Danio rerio ywhae2, 14-3-3 protein epsilon [Q5CZQ1]

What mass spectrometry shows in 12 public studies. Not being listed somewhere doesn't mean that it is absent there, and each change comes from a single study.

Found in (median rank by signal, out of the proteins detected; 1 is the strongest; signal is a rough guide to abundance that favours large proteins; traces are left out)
• tectum and habenula | rank 91 of 720 (1 study)
• telencephalon | rank 100 of 700 (1 study)
• eye | rank 290 of 2700 (1 study)
• PAC2 cells | rank 460 of 6400 (1 study)
• medulla oblongata | rank 170 of 580 (1 study)
• sperm | rank 600 of 4700 (1 study)
• larval trunk | rank 730 of 5700 (1 study)
• atrium | rank 720 of 5300 (1 study)
• ventricle | rank 810 of 5000 (1 study)
• endothelial cells | rank 600 of 2000 (1 study)
• liver | rank 1100 of 5200 (1 study)
• heart | rank 610 of 1200 (1 study)
• heart atrium | rank 580 of 830 (1 study)
• larva | rank 750 of 1300 (1 study)

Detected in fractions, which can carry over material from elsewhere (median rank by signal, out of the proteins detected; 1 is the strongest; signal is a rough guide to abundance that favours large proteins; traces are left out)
• lens, cortex | rank 210 of 1600 (1 study)
• lens, nucleus | rank 250 of 1500 (1 study)